== C30H6.7 (2-oxoacid dehydrogenase acyltransferase catalytic domain-containing protein) in Caenorhabditis elegans ==

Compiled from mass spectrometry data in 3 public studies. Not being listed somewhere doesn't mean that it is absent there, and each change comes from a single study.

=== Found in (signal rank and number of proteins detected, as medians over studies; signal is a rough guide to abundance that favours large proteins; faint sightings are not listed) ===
- dauer larva; no. 1600 of 3100 (1 study)
- larva; no. 1600 of 3300 (1 study)
- whole body; no. 1800 of 3500 (2 studies, 1200 to 2400)